## Lipids of wild-type mouse adrenal gland detected in negative ion mode (rows 1–281 of 562)

Whole adrenal glands from young adult male C57BL/6J mice were extracted with methanol and chloroform. The lipids were separated by reversed-phase chromatography and identified from tandem mass spectra with MS-DIAL. Negative-ion mode favours free fatty acids and acidic or zwitterionic phospholipids such as PI, PE, PS and PC. Neutral lipids like cholesterol esters and triglycerides are measured in positive mode.

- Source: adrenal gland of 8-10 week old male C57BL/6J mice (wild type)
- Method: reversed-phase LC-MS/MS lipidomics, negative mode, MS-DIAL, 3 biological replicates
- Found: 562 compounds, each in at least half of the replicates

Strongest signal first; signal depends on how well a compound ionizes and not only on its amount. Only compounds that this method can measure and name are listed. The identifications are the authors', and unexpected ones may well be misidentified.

| rank | compound |
| --- | --- |
| 1 | FA 16:0 |
| 2 | FA 18:2 |
| 3 | FA 18:1 |
| 4 | FA 16:1 |
| 5 | FA 18:0 |
| 6 | FA 20:1 |
| 7 | FA 14:0 |
| 8 | FA 18:3 |
| 9 | FA 22:1 |
| 10 | FA 22:6 |
| 11 | PI 18:0_20:4 |
| 12 | FA 17:0 |
| 13 | FA 22:5 |
| 14 | FA 20:2 |
| 15 | FA 20:0 |
| 16 | FA 20:4 |
| 17 | PE 18:0_20:4 |
| 18 | FA 20:3 |
| 19 | Cer 18:1;O2/24:1 |
| 20 | FA 19:0 |
| 21 | Cer 18:1;O2/24:0 |
| 22 | FA 15:0 |
| 23 | PC 16:0_20:4 |
| 24 | FA 17:1 |
| 25 | FA 19:1 |
| 26 | FA 20:5 |
| 27 | FA 24:1 |
| 28 | PC 16:0_18:2 |
| 29 | LPC 16:0 |
| 30 | PC 16:0_18:1 |
| 31 | PE 16:0_22:6 |
| 32 | FA 16:2 |
| 33 | Cer 18:1;O2/23:0 |
| 34 | PC 18:0_20:4 |
| 35 | PE O-16:1/20:4 |
| 36 | FA 18:4 |
| 37 | SM 18:1;O2/24:0 |
| 38 | SM 18:1;O2/16:0 |
| 39 | FA 22:0 |
| 40 | PE 18:1_20:4 |
| 41 | PE O-18:2/20:4 |
| 42 | FA 14:1 |
| 43 | PE 16:0_20:4 |
| 44 | FA 22:4 |
| 45 | PC 18:0_18:2 |
| 46 | Cer 18:1;O2/22:0 |
| 47 | FA 24:0 |
| 48 | PC 16:0_20:3 |
| 49 | PE O-18:1/20:4 |
| 50 | FA 21:0 |
| 51 | LPE 18:0 |
| 52 | LPC 18:0 |
| 53 | PC 16:0_16:0 |
| 54 | PC 16:0_22:6 |
| 55 | PE 18:1_22:6 |
| 56 | PE 18:0_22:6 |
| 57 | PS 18:0_18:1 |
| 58 | PC 16:0_22:5 |
| 59 | PI 16:0_20:4 |
| 60 | PC 18:1_18:2 |
| 61 | PI 18:1_20:4 |
| 62 | PC 16:0_20:5 |
| 63 | SM 18:1;O2/24:1 |
| 64 | PE 18:1_18:2 |
| 65 | FA 21:1 |
| 66 | Cer 18:1;O2/16:0 |
| 67 | PE 16:0_18:2 |
| 68 | PC 18:0_18:1 |
| 69 | FA 23:0 |
| 70 | PE O-18:2/18:2 |
| 71 | PE 18:0_18:2 |
| 72 | FAHFA 16:0/18:1 |
| 73 | FA 24:5 |
| 74 | PE O-16:1/22:6 |
| 75 | CL 18:1_18:2_18:2_18:2 |
| 76 | FA 22:2 |
| 77 | PE O-16:1/18:1 |
| 78 | CL 18:2_18:2_18:2_18:2 |
| 79 | PI 18:0_20:5 |
| 80 | PS 18:0_20:4 |
| 81 | PC 18:2_18:2 |
| 82 | LPE 16:0 |
| 83 | PS 18:0_22:6 |
| 84 | PE 18:0_20:3 |
| 85 | FA 17:2 |
| 86 | PC O-16:1/20:4 |
| 87 | FAHFA 18:1/18:1 |
| 88 | PC 18:0_20:3 |
| 89 | PE O-18:2/18:1 |
| 90 | FA 24:6 |
| 91 | Cer 18:2;O2/23:0 |
| 92 | PE 18:0_22:5 |
| 93 | PG 22:6_22:6 |
| 94 | PE O-18:0_20:4 |
| 95 | PE O-18:3_20:4 |
| 96 | PE O-18:1/22:6 |
| 97 | PE 16:0_18:1 |
| 98 | PS 18:0_20:3 |
| 99 | PS 18:0_18:2 |
| 100 | PI 18:0_18:2 |
| 101 | PE 18:0_18:1 |
| 102 | SM 18:1;O2/23:0 |
| 103 | PE O-16:1/20:5 |
| 104 | FAHFA 18:2/18:1 |
| 105 | PS 18:0_22:5 |
| 106 | PC 16:0_16:1 |
| 107 | CL 18:1_18:2_18:1_18:2 |
| 108 | Cer 18:2;O2/24:1 |
| 109 | LPE 20:4 |
| 110 | HexCer 18:1;O2/24:0 |
| 111 | FA 16:3 |
| 112 | PE O-16:0_22:5 |
| 113 | CL 18:1_18:1_18:1_18:2 |
| 114 | PE O-18:1_18:2 |
| 115 | LPE 18:1 |
| 116 | PE 18:1_18:1 |
| 117 | PG 16:0_18:1 |
| 118 | Cer 18:1;O2/18:0 |
| 119 | PE O-16:0/18:1 |
| 120 | LPC 18:2 |
| 121 | FA 15:1 |
| 122 | PE O-16:1/22:4 |
| 123 | LPE O-16:1 |
| 124 | FA 24:2 |
| 125 | PE O-18:1/22:5 |
| 126 | PI 18:0_22:5 |
| 127 | PI 18:1_18:2 |
| 128 | Cer 18:1;O2/25:0 |
| 129 | SM 18:1;O2/22:0 |
| 130 | LPC 18:1 |
| 131 | PC 16:0_18:0 |
| 132 | PC 18:1_20:5 |
| 133 | LPI 18:0 |
| 134 | PE 18:0_22:4 |
| 135 | FA 26:1 |
| 136 | PS 18:0_22:4 |
| 137 | PE O-16:1/18:2 |
| 138 | LPS 18:0 |
| 139 | PC 18:0_20:5 |
| 140 | FA 22:3 |
| 141 | FA 16:4 |
| 142 | PE 18:1_22:5 |
| 143 | Cer-NP t18:0/24:0 |
| 144 | CL 18:1_18:2_18:2_20:3 |
| 145 | PC 18:0_22:6 |
| 146 | FA 26:0 |
| 147 | PC 18:2_22:6 |
| 148 | LPE O-18:1 |
| 149 | Cholesterol sulfate |
| 150 | PE O-16:0/20:3 |
| 151 | SM 18:1;O2/18:0 |
| 152 | FA 25:0 |
| 153 | PE O-20:1_20:4 |
| 154 | PE O-16:0_22:4 |
| 155 | PI 18:0_20:3 |
| 156 | PG 18:0_18:2 |
| 157 | PE O-18:2/22:6 |
| 158 | LPE O-16:0 |
| 159 | Cer 18:1;O2/20:0 |
| 160 | FA 19:2 |
| 161 | PE 16:1_22:6 |
| 162 | CL 16:0_18:1_18:2_18:2 |
| 163 | PE 18:0_20:5 |
| 164 | PI 16:0_18:2 |
| 165 | Cer 18:0;O3/23:0 |
| 166 | PE 18:2_18:2 |
| 167 | PG 22:5_22:6 |
| 168 | CL 36:3_38:6 |
| 169 | PC 18:0_22:5 |
| 170 | PC 16:1_22:6 |
| 171 | PI 17:0_20:4 |
| 172 | CL 18:1_18:2_18:1_20:3 |
| 173 | PC 20:1_18:2 |
| 174 | PC 17:0_20:4 |
| 175 | LPE O-18:0 |
| 176 | SM 18:1;O2/25:0 |
| 177 | PI 18:0_18:1 |
| 178 | PC 18:1_20:3 |
| 179 | Cer 17:1;O2/24:1 |
| 180 | CL 18:2_18:2_18:2_20:4 |
| 181 | Cer 18:2;O2/25:0 |
| 182 | PE 16:0_20:5 |
| 183 | PE 18:1_20:5 |
| 184 | LPE 22:6 |
| 185 | PI 18:1_20:5 |
| 186 | LPC 20:4 |
| 187 | Cer 18:2;O2/16:0 |
| 188 | CL 16:0_18:2_18:2_18:2 |
| 189 | PE 17:0_20:4 |
| 190 | PC 14:0_16:0 |
| 191 | CL 16:0_18:2_18:1_18:1 |
| 192 | PE O-18:1/18:1 |
| 193 | LPE 18:2 |
| 194 | HexCer 18:1;O2/23:0 |
| 195 | PC 18:1_22:5 |
| 196 | OxPC 16:0_20:4+1O |
| 197 | PG 18:0_22:6 |
| 198 | PE 18:2_22:6 |
| 199 | PE O-20:0_20:4 |
| 200 | PG 18:0_20:4 |
| 201 | PE 19:0_20:4 |
| 202 | PE O-18:0_18:2 |
| 203 | Cer 18:0;O3/24:1 |
| 204 | PI 19:0_20:4 |
| 205 | PC 16:1_18:2 |
| 206 | PE O-20:3/20:4 |
| 207 | OxPE 18:0_20:4+1O |
| 208 | PC 16:0_18:3 |
| 209 | PE O-18:1_22:4 |
| 210 | OxPC 16:0_20:4+2O |
| 211 | PE O-18:3_22:6 |
| 212 | PE O-18:2/22:5 |
| 213 | PS 18:0_20:5 |
| 214 | PC 20:3_20:3 |
| 215 | PG 18:2_22:6 |
| 216 | SM 16:2;O2/18:0 |
| 217 | PS 16:0_18:1 |
| 218 | FA 30:6 |
| 219 | HexCer 22:1;O2/20:0;O |
| 220 | PC 16:1_20:5 |
| 221 | CL 30:1_44:10 |
| 222 | PC 18:0_22:4 |
| 223 | PE O-18:1_20:5 |
| 224 | PE O-17:1/20:4 |
| 225 | Cer 18:0;O2/16:0 |
| 226 | PI 18:0_22:6 |
| 227 | PE O-16:1/16:1 |
| 228 | PE O-16:0/18:2 |
| 229 | PE O-18:0_22:4 |
| 230 | PE O-18:0_22:5 |
| 231 | Cer 18:1;O2/26:1 |
| 232 | OxPC 16:0_18:2+2O |
| 233 | FAHFA 14:0/18:1 |
| 234 | PC 19:0_20:4 |
| 235 | PG 16:0_18:2 |
| 236 | PE O-22:1/20:4 |
| 237 | PG 18:0_18:0 |
| 238 | PG 20:4_22:6 |
| 239 | PS 18:1_20:2 |
| 240 | CL 18:1_18:2_18:2_22:5 |
| 241 | FAHFA 16:0/18:2 |
| 242 | Cer 18:2;O2/22:0 |
| 243 | OxPE 18:0_20:4+2O |
| 244 | LPE O-18:2 |
| 245 | PE 16:1_18:2 |
| 246 | PE 18:0_20:2 |
| 247 | PI 18:0_22:4 |
| 248 | PC 39:5 |
| 249 | LPI 20:4 |
| 250 | Cer 17:1;O2/22:0 |
| 251 | CL 18:0_18:2_18:1_20:3 |
| 252 | PE 16:1_20:4 |
| 253 | PE O-20:0_18:1 |
| 254 | CL 16:0_18:1_16:0_18:2 |
| 255 | OxPC 16:0_18:2+1O |
| 256 | SM 17:1;O2/24:1 |
| 257 | PE O-16:0_20:5 |
| 258 | PC 24:0_20:4 |
| 259 | SM 18:0;O2/16:0 |
| 260 | FA 26:5 |
| 261 | PG 18:1_18:2 |
| 262 | HexCer 18:1;O2/24:1 |
| 263 | PC 17:0_18:2 |
| 264 | FAHFA 18:2/18:2 |
| 265 | FAHFA 22:6/18:1 |
| 266 | PI 16:0_20:5 |
| 267 | PC 18:2_22:5 |
| 268 | CL 18:1_18:1_18:1_20:3 |
| 269 | PE 18:1_20:3 |
| 270 | CL 38:5_38:6 |
| 271 | PC O-18:1/20:4 |
| 272 | PS 16:0_20:4 |
| 273 | CL 18:2_18:2_18:2_22:5 |
| 274 | PE O-20:1/18:1 |
| 275 | Cer 18:1;O2/22:1 |
| 276 | FA 24:4 |
| 277 | Cer 18:1;O2/26:0 |
| 278 | PC O-18:1/16:0 |
| 279 | PE O-18:0/18:1 |
| 280 | LPE 22:5 |
| 281 | PI O-42:9 |

Free fatty acids give the strongest signals, led by palmitate, linoleate and oleate, because they ionize very efficiently as anions. Among phospholipids, arachidonoyl species stand out, such as PI 18:0_20:4, PE 18:0_20:4 and PC 16:0_20:4. Very-long-chain ceramides (24:1 and 24:0) are also prominent.